# PF3D7_1358000 – Patatin-like phospholipase, putative, Plasmodium falciparum [A0A5K1K9G0]

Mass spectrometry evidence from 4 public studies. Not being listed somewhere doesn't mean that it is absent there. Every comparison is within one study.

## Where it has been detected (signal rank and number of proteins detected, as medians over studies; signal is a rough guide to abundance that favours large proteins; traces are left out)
gametocytes  #1500 of 4300 (1 study)
asexual blood stage (Plasmodium falciparum with Homo sapiens)  #2400 of 5900 (1 study)
cultured cells  #2100 of 3800 (2 studies, 2000 to 2100)

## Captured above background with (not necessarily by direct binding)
streptavidin pull-downs of click-labelled lysates from Plasmodium falciparum W2 blood-stage parasites; Sal alk probe pull-down vs DMSO vehicle: quantified only in Sal alk probe (n=3, technical repeats)